## ATP-dependent 6-phosphofructokinase (PFKL), Macaca fascicularis

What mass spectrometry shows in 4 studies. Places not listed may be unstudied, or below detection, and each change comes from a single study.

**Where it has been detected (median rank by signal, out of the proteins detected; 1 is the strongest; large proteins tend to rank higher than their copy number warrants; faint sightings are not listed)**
- cerebral cortex	rank 390 of 5300 (1 study)
- spinal cord	rank 420 of 5200 (1 study)
- sperm	rank 300 of 1500 (1 study)
- liver	rank 1500 of 4300 (1 study)

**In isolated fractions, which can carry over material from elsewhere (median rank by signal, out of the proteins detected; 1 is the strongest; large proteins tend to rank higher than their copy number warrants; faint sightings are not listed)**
- cerebral cortex, synaptosomes	rank 640 of 7900 (1 study)